SAUSA300_2518 (Uncharacterized hydrolase SAUSA300_2518), Staphylococcus aureus

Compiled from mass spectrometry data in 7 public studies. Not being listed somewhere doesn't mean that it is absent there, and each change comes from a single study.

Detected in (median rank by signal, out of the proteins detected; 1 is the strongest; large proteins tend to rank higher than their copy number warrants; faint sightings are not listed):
• cultured cells | no. 210 of 1400 (7 studies, 54 to 490)

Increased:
• cells of Staphylococcus aureus USA300 LAC grown in TSB | 6 h vs 3 h of growth | 1.8× (n=4)
• cells of Staphylococcus aureus USA300 LAC grown in TSB | 16 h vs 3 h of growth | 3.5× (n=4)
• secreted proteins from Staphylococcus aureus USA300 LAC cultures grown in TSB | 16 h vs 3 h of growth | 4.9× (n=4)

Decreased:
• Staphylococcus aureus USA300 Lac (JE2) cells | 6 µM L15 (5 h) vs DMSO | 1.9× (n=4)
• Staphylococcus aureus JE2 (MRSA) cultures grown on agar | growth in milk vs growth on BHI | 2.6× (n=5)
• Staphylococcus aureus JE2 (MRSA) cultures grown on agar | growth in milk vs growth on bovine serum | 2.6× (n=5)

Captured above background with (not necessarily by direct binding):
• Staphylococcus aureus USA300 Lac (JE2) cells, UV-irradiated, biotin-clicked and streptavidin-enriched | 3 µM L15 probe vs DMSO | 8× (n=4)
• Staphylococcus aureus USA300 Lac (JE2) cells, UV-irradiated, biotin-clicked and streptavidin-enriched | 6 µM L15 probe vs DMSO | 13× (n=4)